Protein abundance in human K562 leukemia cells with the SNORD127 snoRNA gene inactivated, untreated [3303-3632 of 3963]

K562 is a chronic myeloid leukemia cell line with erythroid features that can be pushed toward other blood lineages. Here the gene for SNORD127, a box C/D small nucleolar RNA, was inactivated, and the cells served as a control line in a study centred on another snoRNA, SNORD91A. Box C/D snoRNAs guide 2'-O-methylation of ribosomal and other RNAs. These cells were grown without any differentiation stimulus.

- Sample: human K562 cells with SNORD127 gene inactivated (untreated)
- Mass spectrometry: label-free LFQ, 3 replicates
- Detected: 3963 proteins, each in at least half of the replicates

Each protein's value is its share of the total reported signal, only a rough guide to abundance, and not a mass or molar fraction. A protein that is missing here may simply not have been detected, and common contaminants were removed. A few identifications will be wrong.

rank,gene,protein_name,amount (ppm)
3303,RTRAF,"RNA transcription, translation and transport factor protein",21
3304,GTF3C3,General transcription factor 3C polypeptide 3,21
3305,ODR4,Protein odr-4 homolog,21
3306,GINS4,DNA replication complex GINS protein SLD5,21
3307,ERCC6L,DNA excision repair protein ERCC-6-like,21
3308,SETD1A,Histone-lysine N-methyltransferase SETD1A,21
3309,CPD,Carboxypeptidase D,21
3310,AFG2B,ATPase family gene 2 protein homolog B,21
3311,ANAPC5,Anaphase-promoting complex subunit 5,21
3312,SEC61G,Protein transport protein Sec61 subunit gamma,21
3313,ACADSB,"Short/branched chain specific acyl-CoA dehydrogenase, mitochondrial",21
3314,NDUFB11,"NADH dehydrogenase [ubiquinone] 1 beta subcomplex subunit 11, mitochondrial",21
3315,IMP3,U3 small nucleolar ribonucleoprotein protein IMP3,21
3316,RPS6KB1,Ribosomal protein S6 kinase beta-1,21
3317,TACC1,Transforming acidic coiled-coil-containing protein 1,21
3318,RPP40,Ribonuclease P protein subunit p40,21
3319,EXOC8,Exocyst complex component 8,21
3320,LPCAT3,Lysophospholipid acyltransferase 5,20
3321,PLEKHF1,Pleckstrin homology domain-containing family F member 1,20
3322,CHD1L,Chromodomain-helicase-DNA-binding protein 1-like,20
3323,AKR1C2,Aldo-keto reductase family 1 member C2,20
3324,TMEM245,Transmembrane protein 245,20
3325,EHMT2,Histone-lysine N-methyltransferase EHMT2,20
3326,ARMC10,Armadillo repeat-containing protein 10,20
3327,PFKFB2,"6-phosphofructo-2-kinase/fructose-2,6-bisphosphatase 2",20
3328,NOA1,Nitric oxide-associated protein 1,20
3329,NFATC2,"Nuclear factor of activated T-cells, cytoplasmic 2",20
3330,INTS5,Integrator complex subunit 5,20
3331,CENPB,Major centromere autoantigen B,20
3332,SLC25A15,Mitochondrial ornithine transporter 1,20
3333,MNAT1,CDK-activating kinase assembly factor MAT1,20
3334,ISG15,Ubiquitin-like protein ISG15,20
3335,TRAPPC8,Trafficking protein particle complex subunit 8,20
3336,KHDC4,KH homology domain-containing protein 4,20
3337,GLMN,Glomulin,20
3338,MRGBP,MRG/MORF4L-binding protein,20
3339,LCP2,Lymphocyte cytosolic protein 2,20
3340,MAPK3,Mitogen-activated protein kinase 3,20
3341,PHAX,Phosphorylated adapter RNA export protein,20
3342,MIOS,GATOR2 complex protein MIOS,20
3343,TRIM56,E3 ubiquitin-protein ligase TRIM56,20
3344,NES,Nestin,20
3345,SPRYD4,SPRY domain-containing protein 4,20
3346,EEA1,Early endosome antigen 1,20
3347,COG7,Conserved oligomeric Golgi complex subunit 7,20
3348,ZFC3H1,Zinc finger C3H1 domain-containing protein,20
3349,AP3S1,AP-3 complex subunit sigma-1,20
3350,AK3,"GTP:AMP phosphotransferase AK3, mitochondrial",20
3351,PPP4R2,Serine/threonine-protein phosphatase 4 regulatory subunit 2,20
3352,RCN2,Reticulocalbin-2,20
3353,SP100,Nuclear autoantigen Sp-100,20
3354,ACTR10,Actin-related protein 10,20
3355,TTK,Dual specificity protein kinase TTK,20
3356,ANKRD17,Ankyrin repeat domain-containing protein 17,20
3357,SCFD2,Sec1 family domain-containing protein 2,20
3358,TMEM30A,Cell cycle control protein 50A,20
3359,DYRK1A/DYRK1B,Dual specificity tyrosine-phosphorylation-regulated kinase 1A,20
3360,SEC24D,Protein transport protein Sec24D,20
3361,ABCB8,Mitochondrial potassium channel ATP-binding subunit,20
3362,FADS3,Fatty acid desaturase 3,20
3363,XRN1,5'-3' exoribonuclease 1,20
3364,ELP5,Elongator complex protein 5,20
3365,MICALL2,MICAL-like protein 2,20
3366,PIK3R4,Phosphoinositide 3-kinase regulatory subunit 4,20
3367,VPS51,Vacuolar protein sorting-associated protein 51 homolog,20
3368,ROCK1,Rho-associated protein kinase 1,20
3369,DCAF1,DDB1- and CUL4-associated factor 1,20
3370,KLC2,Kinesin light chain 2,20
3371,GPATCH8,G patch domain-containing protein 8,19
3372,RBM19,Probable RNA-binding protein 19,19
3373,ZNF428,Zinc finger protein 428,19
3374,MTFR1L,Mitochondrial fission regulator 1-like,19
3375,PIK3R1,Phosphatidylinositol 3-kinase regulatory subunit alpha,19
3376,POLR3E,DNA-directed RNA polymerase III subunit RPC5,19
3377,PLPBP,Pyridoxal phosphate homeostasis protein,19
3378,BMI1,Polycomb complex protein BMI-1,19
3379,EYA3,Protein phosphatase EYA3,19
3380,RDH14,Retinol dehydrogenase 14,19
3381,IREB2,Iron-responsive element-binding protein 2,19
3382,MEF2C,Myocyte-specific enhancer factor 2C,19
3383,DNAJC19,Mitochondrial import inner membrane translocase subunit TIM14,19
3384,EEFSEC,Selenocysteine-specific elongation factor,19
3385,NCDN,Neurochondrin,19
3386,MVB12A,Multivesicular body subunit 12A,19
3387,PTGR2,Prostaglandin reductase 2,19
3388,CTSA,Lysosomal protective protein,19
3389,ADPGK,ADP-dependent glucokinase,19
3390,HDAC3,Histone deacetylase 3,19
3391,ZNF687,Zinc finger protein 687,19
3392,FANCD2,Fanconi anemia group D2 protein,19
3393,RUNX1,Runt-related transcription factor 1,19
3394,PYM1,Partner of Y14 and mago,19
3395,FASTKD1,"FAST kinase domain-containing protein 1, mitochondrial",19
3396,USP16,Ubiquitin carboxyl-terminal hydrolase 16,19
3397,PRORP,Mitochondrial ribonuclease P catalytic subunit,19
3398,EP400,E1A-binding protein p400,19
3399,NAGA,Alpha-N-acetylgalactosaminidase,19
3400,BLOC1S3,Biogenesis of lysosome-related organelles complex 1 subunit 3,19
3401,VPS13D,Intermembrane lipid transfer protein VPS13D,19
3402,POLE,DNA polymerase epsilon catalytic subunit A,19
3403,MAP3K20,Mitogen-activated protein kinase kinase kinase 20,19
3404,MTR,Methionine synthase,19
3405,RFX1,MHC class II regulatory factor RFX1,19
3406,HIP1R,Huntingtin-interacting protein 1-related protein,19
3407,ABHD10,"Palmitoyl-protein thioesterase ABHD10, mitochondrial",19
3408,CNOT6L/CNOT6,CCR4-NOT transcription complex subunit 6-like,19
3409,SUGP1,SURP and G-patch domain-containing protein 1,19
3410,KCMF1,E3 ubiquitin-protein ligase KCMF1,19
3411,ABT1,Activator of basal transcription 1,19
3412,MRPL20,Large ribosomal subunit protein bL20m,19
3413,NELFB,Negative elongation factor B,19
3414,UPF3B,Regulator of nonsense transcripts 3B,19
3415,FAM3C,Protein FAM3C,19
3416,LANCL2,LanC-like protein 2,19
3417,VPS50,Syndetin,19
3418,NOSTRIN,Nostrin,19
3419,SMG9,Nonsense-mediated mRNA decay factor SMG9,19
3420,FCHO1,F-BAR domain only protein 1,19
3421,TBC1D24,TBC1 domain family member 24,19
3422,PARD6B,Partitioning defective 6 homolog beta,19
3423,DPH1,2-(3-amino-3-carboxypropyl)histidine synthase subunit 1,19
3424,SH3GLB2,Endophilin-B2,19
3425,TATDN1,Deoxyribonuclease TATDN1,19
3426,MAZ,Myc-associated zinc finger protein,18
3427,GMDS,"GDP-mannose 4,6 dehydratase",18
3428,CDC23,Cell division cycle protein 23 homolog,18
3429,GALNT7,N-acetylgalactosaminyltransferase 7,18
3430,GOLGB1,Golgin subfamily B member 1,18
3431,ACTR5,Actin-related protein 5,18
3432,PHC2,Polyhomeotic-like protein 2,18
3433,GLE1,mRNA export factor GLE1,18
3434,RNF123,E3 ubiquitin-protein ligase RNF123,18
3435,ECD,Protein ecdysoneless homolog,18
3436,ATP6V1D,V-type proton ATPase subunit D,18
3437,ERMP1,Endoplasmic reticulum metallopeptidase 1,18
3438,CBX8,Chromobox protein homolog 8,18
3439,NFKB1,Nuclear factor NF-kappa-B p105 subunit,18
3440,ALDH6A1,"Methylmalonate-semialdehyde/malonate-semialdehyde dehydrogenase [acylating], mitochondrial",18
3441,TTF2,Transcription termination factor 2,18
3442,PUS7L,Pseudouridylate synthase PUS7L,18
3443,ZHX1,Zinc fingers and homeoboxes protein 1,18
3444,UBFD1,Ubiquitin domain-containing protein UBFD1,18
3445,CORO1A,Coronin-1A,18
3446,MINDY3,Ubiquitin carboxyl-terminal hydrolase MINDY-3,18
3447,ATAD1,Outer mitochondrial transmembrane helix translocase,18
3448,IQSEC1,IQ motif and SEC7 domain-containing protein 1,18
3449,THEM4,Acyl-coenzyme A thioesterase THEM4,18
3450,SLC30A1,Proton-coupled zinc antiporter SLC30A1,18
3451,AGPAT5,1-acyl-sn-glycerol-3-phosphate acyltransferase epsilon,18
3452,CT47A1,Cancer/testis antigen 47A,18
3453,RNF7,RING-box protein 2,18
3454,TIMMDC1,"Complex I assembly factor TIMMDC1, mitochondrial",18
3455,PPP4R3B,Serine/threonine-protein phosphatase 4 regulatory subunit 3B,18
3456,EXOC5,Exocyst complex component 5,18
3457,TBC1D5,TBC1 domain family member 5,18
3458,FNBP4,Formin-binding protein 4,18
3459,TWF1,Twinfilin-1,18
3460,MED19,Mediator of RNA polymerase II transcription subunit 19,18
3461,NT5C,"5'(3')-deoxyribonucleotidase, cytosolic type",18
3462,PPP2R5C,Serine/threonine-protein phosphatase 2A 56 kDa regulatory subunit gamma isoform,18
3463,ITCH,E3 ubiquitin-protein ligase Itchy homolog,18
3464,M0QYT0,RRM domain-containing protein,18
3465,GINS3,DNA replication complex GINS protein PSF3,17
3466,LZIC,Protein LZIC,17
3467,MAN2B1,Lysosomal alpha-mannosidase,17
3468,SAMD1,Sterile alpha motif domain-containing protein 1,17
3469,MRPS15,Small ribosomal subunit protein uS15m,17
3470,SS18,Protein SSXT,17
3471,HSD17B8,(3R)-3-hydroxyacyl-CoA dehydrogenase,17
3472,TUBGCP2,Gamma-tubulin complex component 2,17
3473,ZMYM3,Zinc finger MYM-type protein 3,17
3474,ZFPL1,Zinc finger protein-like 1,17
3475,TPST2,Protein-tyrosine sulfotransferase 2,17
3476,BPTF,Nucleosome-remodeling factor subunit BPTF,17
3477,NMNAT1,Nicotinamide/nicotinic acid mononucleotide adenylyltransferase 1,17
3478,GFI1B,Zinc finger protein Gfi-1b,17
3479,SLC25A17,Peroxisomal membrane protein PMP34,17
3480,ARFGEF1,Brefeldin A-inhibited guanine nucleotide-exchange protein 1,17
3481,RAB4A,Ras-related protein Rab-4A,17
3482,VPS33A,Vacuolar protein sorting-associated protein 33A,17
3483,ITPR3,"Inositol 1,4,5-trisphosphate-gated calcium channel ITPR3",17
3484,CCDC88A,Girdin,17
3485,UBN2,Ubinuclein-2,17
3486,MBLAC2,Acyl-coenzyme A thioesterase MBLAC2,17
3487,COG5,Conserved oligomeric Golgi complex subunit 5,17
3488,CABIN1,Calcineurin-binding protein cabin-1,17
3489,HYPK,Huntingtin-interacting protein K,17
3490,RNGTT,mRNA-capping enzyme,17
3491,PFDN4,Prefoldin subunit 4,17
3492,DENND4A,C-myc promoter-binding protein,17
3493,PARS2,"Probable proline--tRNA ligase, mitochondrial",17
3494,NADK,NAD kinase,17
3495,ZC3H7B,Zinc finger CCCH domain-containing protein 7B,17
3496,PRKCA,Protein kinase C alpha type,17
3497,CLIP1,CAP-Gly domain-containing linker protein 1,17
3498,FTO,Alpha-ketoglutarate-dependent dioxygenase FTO,17
3499,ABHD11,sn-1-specific diacylglycerol lipase ABHD11,17
3500,SMG7,Nonsense-mediated mRNA decay factor SMG7,17
3501,MAPK8,Mitogen-activated protein kinase 8,17
3502,THADA,tRNA (32-2'-O)-methyltransferase regulator THADA,17
3503,ANO10,Anoctamin-10,17
3504,DNAJB12,DnaJ homolog subfamily B member 12,17
3505,NOM1,Nucleolar MIF4G domain-containing protein 1,17
3506,IRF2BPL,Probable E3 ubiquitin-protein ligase IRF2BPL,17
3507,PARL,"Presenilin-associated rhomboid-like protein, mitochondrial",17
3508,FIS1,Mitochondrial fission 1 protein,17
3509,REEP5,Receptor expression-enhancing protein 5,16
3510,DNAJC16,DnaJ homolog subfamily C member 16,16
3511,VPS39,Vam6/Vps39-like protein,16
3512,KLHL11,Kelch-like protein 11,16
3513,WASHC5,WASH complex subunit 5,16
3514,ANXA4,Annexin A4,16
3515,MRPL28,Large ribosomal subunit protein bL28m,16
3516,TRIM24,Transcription intermediary factor 1-alpha,16
3517,LUZP1,Leucine zipper protein 1,16
3518,FAM83D,Protein FAM83D,16
3519,ZNF281,Zinc finger protein 281,16
3520,MAP2K7,Dual specificity mitogen-activated protein kinase kinase 7,16
3521,SRFBP1,Serum response factor-binding protein 1,16
3522,CIZ1,Cip1-interacting zinc finger protein,16
3523,WDR11,WD repeat-containing protein 11,16
3524,MYO1C,Unconventional myosin-Ic,16
3525,MRPL18,Large ribosomal subunit protein uL18m,16
3526,TPRKB,EKC/KEOPS complex subunit TPRKB,16
3527,UQCRQ,Cytochrome b-c1 complex subunit 8,16
3528,CCNDBP1,Cyclin-D1-binding protein 1,16
3529,FAM162A,Protein FAM162A,16
3530,SENP1,Sentrin-specific protease 1,16
3531,MT-ND4,NADH-ubiquinone oxidoreductase chain 4,16
3532,BRI3BP,BRI3-binding protein,16
3533,PI4KB,Phosphatidylinositol 4-kinase beta,16
3534,KMT2A,Histone-lysine N-methyltransferase 2A,16
3535,MRPL48,Large ribosomal subunit protein mL48,16
3536,NF1,Neurofibromin,16
3537,ZC3H7A,Zinc finger CCCH domain-containing protein 7A,16
3538,TOR1B,Torsin-1B,16
3539,GATD1,Glutamine amidotransferase-like class 1 domain-containing protein 1,16
3540,CUX1,Homeobox protein cut-like 1,16
3541,NR3C1,Glucocorticoid receptor,16
3542,MIER1,Mesoderm induction early response protein 1,16
3543,TOMM22,Mitochondrial import receptor subunit TOM22 homolog,16
3544,TGFB1,Transforming growth factor beta-1 proprotein,16
3545,LCMT1,Leucine carboxyl methyltransferase 1,16
3546,PAGE1,P antigen family member 1,16
3547,CCNH,Cyclin-H,16
3548,INTS4,Integrator complex subunit 4,16
3549,NAB2,NGFI-A-binding protein 2,16
3550,THNSL1,Threonine synthase-like 1,16
3551,RARS2,"Probable arginine--tRNA ligase, mitochondrial",15
3552,CFDP1,Craniofacial development protein 1,15
3553,PRKCD,Protein kinase C delta type,15
3554,OTUD4,OTU domain-containing protein 4,15
3555,SLC25A40,Mitochondrial glutathione transporter SLC25A40,15
3556,CHD7,Chromodomain-helicase-DNA-binding protein 7,15
3557,CCDC137,Coiled-coil domain-containing protein 137,15
3558,CDCA5,Sororin,15
3559,NCAPD3,Condensin-2 complex subunit D3,15
3560,AMFR,E3 ubiquitin-protein ligase AMFR,15
3561,ATPAF1,ATP synthase mitochondrial F1 complex assembly factor 1,15
3562,TRIM65,E3 ubiquitin-protein ligase TRIM65,15
3563,NFKB2,Nuclear factor NF-kappa-B p100 subunit,15
3564,ATP2C1,Calcium-transporting ATPase type 2C member 1,15
3565,NEDD4L,E3 ubiquitin-protein ligase NEDD4-like,15
3566,TOR1A,Torsin-1A,15
3567,STING1,Stimulator of interferon genes protein,15
3568,ZCRB1,Zinc finger CCHC-type and RNA-binding motif-containing protein 1,15
3569,STX18,Syntaxin-18,15
3570,NIPSNAP3A,Protein NipSnap homolog 3A,15
3571,JUP,Junction plakoglobin,15
3572,GTF2H3,General transcription factor IIH subunit 3,15
3573,ANKS1A,Ankyrin repeat and SAM domain-containing protein 1A,15
3574,DERL1,Derlin-1,15
3575,SPAST,Spastin,15
3576,VPS35L,VPS35 endosomal protein-sorting factor-like,15
3577,ZNF330,Zinc finger protein 330,15
3578,ITPKA,Inositol-trisphosphate 3-kinase A,15
3579,MSH3,DNA mismatch repair protein Msh3,15
3580,TFB2M,"Dimethyladenosine transferase 2, mitochondrial",15
3581,ZNF609,Zinc finger protein 609,15
3582,SLC35F6,Solute carrier family 35 member F6,15
3583,ABHD5,1-acylglycerol-3-phosphate O-acyltransferase ABHD5,15
3584,FBRS,Probable fibrosin-1,15
3585,COG1,Conserved oligomeric Golgi complex subunit 1,15
3586,TUBGCP3,Gamma-tubulin complex component 3,15
3587,TONSL,Tonsoku-like protein,15
3588,TRIM11,E3 ubiquitin-protein ligase TRIM11,15
3589,TAF6,Transcription initiation factor TFIID subunit 6,15
3590,CALCOCO2,Calcium-binding and coiled-coil domain-containing protein 2,15
3591,EXOC7,Exocyst complex component 7,15
3592,ERCC4,DNA repair endonuclease XPF,15
3593,SEL1L,Protein sel-1 homolog 1,15
3594,LIAS,"Lipoyl synthase, mitochondrial",15
3595,MFSD10,Major facilitator superfamily domain-containing protein 10,15
3596,KIF5A,Kinesin heavy chain isoform 5A,15
3597,ZDHHC3,Palmitoyltransferase ZDHHC3,15
3598,SNX17,Sorting nexin-17,14
3599,AKAP17A,A-kinase anchor protein 17A,14
3600,FMR1,Fragile X messenger ribonucleoprotein 1,14
3601,HDHD2,Haloacid dehalogenase-like hydrolase domain-containing protein 2,14
3602,UBE2J1,Ubiquitin-conjugating enzyme E2 J1,14
3603,ZCCHC3,Zinc finger CCHC domain-containing protein 3,14
3604,ZFP91,E3 ubiquitin-protein ligase ZFP91,14
3605,PTBP2,Polypyrimidine tract-binding protein 2,14
3606,THAP12,52 kDa repressor of the inhibitor of the protein kinase,14
3607,EGLN1/EGLN3,Egl nine homolog 1,14
3608,MRPS24,Small ribosomal subunit protein uS3m,14
3609,MED1,Mediator of RNA polymerase II transcription subunit 1,14
3610,SMC5,Structural maintenance of chromosomes protein 5,14
3611,MED24,Mediator of RNA polymerase II transcription subunit 24,14
3612,TRMT11,tRNA (guanine(10)-N(2))-methyltransferase TRMT11,14
3613,UBXN6,UBX domain-containing protein 6,14
3614,DMD,Dystrophin,14
3615,L2HGDH,"L-2-hydroxyglutarate dehydrogenase, mitochondrial",14
3616,RNF138,E3 ubiquitin-protein ligase RNF138,14
3617,IKBKG,NF-kappa-B essential modulator,14
3618,WRAP53,Telomerase Cajal body protein 1,14
3619,PFKFB4,"6-phosphofructo-2-kinase/fructose-2,6-bisphosphatase 4",14
3620,USP22/USP27X,Ubiquitin carboxyl-terminal hydrolase 22,14
3621,RBFOX2,RNA binding protein fox-1 homolog 2,14
3622,SCLY,Selenocysteine lyase,14
3623,CCNL2,Cyclin-L2,14
3624,MTMR14,"Phosphatidylinositol-3,5-bisphosphate 3-phosphatase MTMR14",14
3625,NUB1,NEDD8 ultimate buster 1,14
3626,NEPRO,Nucleolus and neural progenitor protein,14
3627,CXXC1,CXXC-type zinc finger protein 1,14
3628,NFXL1,NF-X1-type zinc finger protein NFXL1,14
3629,FSAF1,40S small subunit processome assembly factor 1,14
3630,VPS36,Vacuolar protein-sorting-associated protein 36,14
3631,CDCA2,Cell division cycle-associated protein 2,14
3632,SCRN3,Secernin-3,14